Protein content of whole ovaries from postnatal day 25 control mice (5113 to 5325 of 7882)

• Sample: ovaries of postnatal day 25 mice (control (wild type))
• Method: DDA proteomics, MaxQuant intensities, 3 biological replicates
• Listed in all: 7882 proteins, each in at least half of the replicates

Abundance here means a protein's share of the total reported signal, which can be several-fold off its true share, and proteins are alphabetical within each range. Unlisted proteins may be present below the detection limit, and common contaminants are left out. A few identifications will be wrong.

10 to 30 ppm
gene name,name
Abcd1,ATP-binding cassette sub-family D member 1
Adcy9,Adenylate cyclase type 9
Aff4,AF4/FMR2 family member 4
Aftph,Aftiphilin
Agap1,"Arf-GAP with GTPase, ANK repeat and PH domain-containing protein 1"
Aldh3b1,Aldehyde dehydrogenase family 3 member B1
Alg11,"GDP-Man:Man(3)GlcNAc(2)-PP-Dol alpha-1,2-mannosyltransferase"
Ankrd40,Ankyrin repeat domain-containing protein 40
Anks3,Ankyrin repeat and SAM domain-containing protein 3
Ankzf1,tRNA endonuclease ANKZF1
Atp2a3,Sarcoplasmic/endoplasmic reticulum calcium ATPase 3
Atp9a,Probable phospholipid-transporting ATPase IIA
B3galnt1,"UDP-GalNAc:beta-1,3-N-acetylgalactosaminyltransferase 1"
Bcas3,BCAS3 microtubule associated cell migration factor
Bet1l,BET1-like protein
Bicra,BRD4-interacting chromatin-remodeling complex-associated protein
Bod1,Biorientation of chromosomes in cell division protein 1
Borcs5,BLOC-1-related complex subunit 5
Borcs7,BLOC-1-related complex subunit 7
Ccdc127,Coiled-coil domain-containing protein 127
Cdc45,Cell division control protein 45 homolog
Cebpz,CCAAT/enhancer-binding protein zeta
CH082_MOUSE,UPF0598 protein C8orf82 homolog
Chaf1b,Chromatin assembly factor 1 subunit B
Ckm,Creatine kinase M-type
Clec16a,Protein CLEC16A
Cmc2,COX assembly mitochondrial protein 2 homolog
Cmc4,Cx9C motif-containing protein 4
Cntrob,Centrobin
Dab2ip,Disabled homolog 2-interacting protein
Ddx4,ATP-dependent RNA helicase DDX4
Degs1,Sphingolipid delta(4)-desaturase DES1
Dvl3,Segment polarity protein dishevelled homolog DVL-3
Dym,Dymeclin
Ears2,"Nondiscriminating glutamyl-tRNA synthetase EARS2, mitochondrial"
Elmo1,Engulfment and cell motility protein 1
Elp4,Elongator complex protein 4
Eno3,Beta-enolase
Eral1,"GTPase Era, mitochondrial"
Fbh1,F-box DNA helicase 1
Fbxo3,F-box only protein 3
Fbxo30,F-box only protein 30
Fcsk,L-fucose kinase
Ftsj1,tRNA (cytidine(32)/guanosine(34)-2'-O)-methyltransferase
Fzd1,Frizzled-1
Galt,Galactose-1-phosphate uridylyltransferase
Gde1,Glycerophosphodiester phosphodiesterase 1
Gdf9,Growth/differentiation factor 9
Gdpd2,Glycerophosphoinositol inositolphosphodiesterase GDPD2
Ggcx,Vitamin K-dependent gamma-carboxylase
Gmeb1,Glucocorticoid modulatory element-binding protein 1
Golph3l,Golgi phosphoprotein 3-like
Gpatch1,G patch domain-containing protein 1
Gpm6a,Neuronal membrane glycoprotein M6-a
Gpr108,Protein GPR108
Grm1,Metabotropic glutamate receptor 1
Gsk3a,Glycogen synthase kinase-3 alpha
Guf1,"Translation factor Guf1, mitochondrial"
Haus7,HAUS augmin-like complex subunit 7
Hgh1,Protein HGH1 homolog
Hint3,Adenosine 5'-monophosphoramidase HINT3
Hoxd9,Homeobox protein Hox-D9
Hykk,Hydroxylysine kinase
Ifih1,Interferon-induced helicase C domain-containing protein 1
Ift27,Intraflagellar transport protein 27 homolog
Ikbkg,NF-kappa-B essential modulator
Il6st,Interleukin-6 receptor subunit beta
Ing3,Inhibitor of growth protein 3
Ino80c,INO80 complex subunit C
Ints4,Integrator complex subunit 4
Ipo8,Importin-8
Irf9,Interferon regulatory factor 9
Itpr3,"Inositol 1,4,5-trisphosphate-gated calcium channel ITPR3"
Jade3,Protein Jade-3
Kdelr1,ER lumen protein-retaining receptor 1
Kdm5c,Lysine-specific demethylase 5C
Khdc1a,KH homology domain-containing protein 1A
Kif15,Kinesin-like protein KIF15
Kin,DNA/RNA-binding protein KIN17
Kirrel1,Kin of IRRE-like protein 1
Knop1,Lysine-rich nucleolar protein 1
Kntc1,Kinetochore-associated protein 1
Kri1,Protein KRI1 homolog
Lactb,"Serine beta-lactamase-like protein LACTB, mitochondrial"
Ldah,Lipid droplet-associated hydrolase
Lemd3,Inner nuclear membrane protein Man1
Lgals8,Galectin-8
Lims2,LIM and senescent cell antigen-like-containing domain protein 2
Lrrc17,Leucine-rich repeat-containing protein 17
Lrrc41,Leucine-rich repeat-containing protein 41
Magi1,"Membrane-associated guanylate kinase, WW and PDZ domain-containing protein 1"
Malt1,Mucosa-associated lymphoid tissue lymphoma translocation protein 1 homolog
Mblac2,Acyl-coenzyme A thioesterase MBLAC2
Med18,Mediator of RNA polymerase II transcription subunit 18
Med23,Mediator of RNA polymerase II transcription subunit 23
Mettl14,N(6)-adenosine-methyltransferase non-catalytic subunit METTL14
Mgll,Monoglyceride lipase
Mid1ip1,Mid1-interacting protein 1
Mmaa,"Methylmalonic aciduria type A homolog, mitochondrial"
Mme,Neprilysin
Mmp11,Stromelysin-3
Mocs3,Adenylyltransferase and sulfurtransferase MOCS3
Mpped2,Metallophosphoesterase MPPED2
Mrpl2,Large ribosomal subunit protein uL2m
Mrpl27,Large ribosomal subunit protein bL27m
Mtcl2,Microtubule cross-linking factor 2
Mtmr3,"Phosphatidylinositol-3,5-bisphosphate 3-phosphatase MTMR3"
Naaa,N-acylethanolamine-hydrolyzing acid amidase
Nanp,N-acylneuraminate-9-phosphatase
Nat2,Arylamine N-acetyltransferase 2
Ncoa1,Nuclear receptor coactivator 1
Ncoa7,Nuclear receptor coactivator 7
Nhlrc3,NHL repeat-containing protein 3
Nlrp9b,"NACHT, LRR and PYD domains-containing protein 9B"
Npr1,Atrial natriuretic peptide receptor 1
Nrbp2,Nuclear receptor-binding protein 2
Nrp1,Neuropilin-1
Nsun4,5-cytosine rRNA methyltransferase NSUN4
Nt5dc3,5'-nucleotidase domain-containing protein 3
Nudcd3,NudC domain-containing protein 3
Oard1,ADP-ribose glycohydrolase OARD1
Osbpl5,Oxysterol-binding protein-related protein 5
Otud7b,OTU domain-containing protein 7B
Pan3,PAN2-PAN3 deadenylation complex subunit Pan3
Pank2,"Pantothenate kinase 2, mitochondrial"
Pars2,"Probable proline--tRNA ligase, mitochondrial"
Pcmtd1,Protein-L-isoaspartate O-methyltransferase domain-containing protein 1
Pcyox1l,Prenylcysteine oxidase 1-like
Pde5a,"cGMP-specific 3',5'-cyclic phosphodiesterase"
Pdp2,"[Pyruvate dehydrogenase [acetyl-transferring]]-phosphatase 2, mitochondrial"
Phf2,Lysine-specific demethylase PHF2
Pip5k1c,Phosphatidylinositol 4-phosphate 5-kinase type-1 gamma
Pkd2,Polycystin-2
Plekha2,Pleckstrin homology domain-containing family A member 2
Plxna1,Plexin-A1
Pmvk,Phosphomevalonate kinase
Polr3e,DNA-directed RNA polymerase III subunit RPC5
Ppm1d,Protein phosphatase 1D
Ppm1h,Protein phosphatase 1H
Ppm1k,Protein phosphatase Mn(2+)-dependent 1K
Ppp2r5a,Serine/threonine-protein phosphatase 2A 56 kDa regulatory subunit alpha isoform
Prc1,Protein regulator of cytokinesis 1
Prkab2,5'-AMP-activated protein kinase subunit beta-2
Prr3,Proline-rich protein 3
Qtrt2,Queuine tRNA-ribosyltransferase accessory subunit 2
R3hdm2,R3H domain-containing protein 2
Rab22a,Ras-related protein Rab-22A
Rab3gap1,Rab3 GTPase-activating protein catalytic subunit
Rab8b,Ras-related protein Rab-8B
Rabgap1l,Rab GTPase-activating protein 1-like
Rabl3,Rab-like protein 3
Rai1,Retinoic acid-induced protein 1
Ralgps2,Ras-specific guanine nucleotide-releasing factor RalGPS2
Rangrf,Ran guanine nucleotide release factor
Rasip1,Ras-interacting protein 1
Rbck1,RanBP-type and C3HC4-type zinc finger-containing protein 1
Reck,Reversion-inducing cysteine-rich protein with Kazal motifs
Recql,ATP-dependent DNA helicase Q1
Relch,RAB11-binding protein RELCH
Rfc1,Replication factor C subunit 1
Ric1,Guanine nucleotide exchange factor subunit RIC1
Riok1,Serine/threonine-protein kinase RIO1
Rlig1,RNA ligase 1
Rnf220,E3 ubiquitin-protein ligase Rnf220
Rpap1,RNA polymerase II-associated protein 1
Rps6ka1,Ribosomal protein S6 kinase alpha-1
Samd4b,Protein Smaug homolog 2
Scai,Protein SCAI
Sh3bp2,SH3 domain-binding protein 2
Sh3bp4,SH3 domain-binding protein 4
Slc12a9,Solute carrier family 12 member 9
Slc35e1,Solute carrier family 35 member E1
Slc4a7,Sodium bicarbonate cotransporter 3
Snf8,Vacuolar-sorting protein SNF8
Snta1,Alpha-1-syntrophin
Spc24,Kinetochore protein Spc24
Spc25,Kinetochore protein Spc25
Specc1l,Cytospin-A
Spout1,28S rRNA (uridine-N(3))-methyltransferase
Srbd1,S1 RNA-binding domain-containing protein 1
Srp19,Signal recognition particle 19 kDa protein
Stx8,Syntaxin-8
Tap1,Antigen peptide transporter 1
Tex264,Testis-expressed protein 264 homolog
Thnsl2,Threonine synthase-like 2
Tigar,"Fructose-2,6-bisphosphatase TIGAR"
Timm22,Mitochondrial import inner membrane translocase subunit Tim22
Tinagl1,Tubulointerstitial nephritis antigen-like
Tk2,"Thymidine kinase 2, mitochondrial"
Tmem222,Transmembrane protein 222
Tmem254,Transmembrane protein 254
Tnrc6a,Trinucleotide repeat-containing gene 6A protein
Tns2,Tensin-2
Trio,Triple functional domain protein
Trip4,Activating signal cointegrator 1
Trmt10c,tRNA methyltransferase 10 homolog C
Tspyl1,Testis-specific Y-encoded-like protein 1
Ube2s,Ubiquitin-conjugating enzyme E2 S
Ubn1,Ubinuclein-1
Ubr2,E3 ubiquitin-protein ligase UBR2
Uckl1,Uridine-cytidine kinase-like 1
Urm1,Ubiquitin-related modifier 1
Utp6,U3 small nucleolar RNA-associated protein 6 homolog
Virma,Protein virilizer homolog
Vmac,Vimentin-type intermediate filament-associated coiled-coil protein
Vps13a,Intermembrane lipid transfer protein VPS13A
Wasf1,Actin-binding protein WASF1
Zbtb20,Zinc finger and BTB domain-containing protein 20
Zc2hc1a,Zinc finger C2HC domain-containing protein 1A
Zdhhc13,Palmitoyltransferase ZDHHC13
Zeb2,Zinc finger E-box-binding homeobox 2
Znf143,Zinc finger protein 143
Zwilch,Protein zwilch homolog